**Probable septum site-determining protein MinC (minC) in Bordetella pertussis**

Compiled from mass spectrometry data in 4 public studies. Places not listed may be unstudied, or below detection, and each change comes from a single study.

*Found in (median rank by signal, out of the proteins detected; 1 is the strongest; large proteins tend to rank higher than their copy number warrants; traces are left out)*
cultured cells [no. 540 of 1500 (4 studies, 370 to 1000)]

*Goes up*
iron-depleted vs iron-replete medium, wild type, in Bordetella pertussis Tohama I cultured in Steiner-Scholte medium: 1.5x (n=4)
iron-depleted vs iron-replete medium, hfq mutant, in Bordetella pertussis Tohama I cultured in Steiner-Scholte medium: quantified only in hfq mutant iron-depleted (n=4)

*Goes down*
hfq deletion vs wild type, both in iron-replete medium, in Bordetella pertussis Tohama I cultured in Steiner-Scholte medium: quantified only in WT iron-replete (n=4)
hfq deletion vs wild type, both in iron-depleted medium, in Bordetella pertussis Tohama I cultured in Steiner-Scholte medium: 2x (n=4)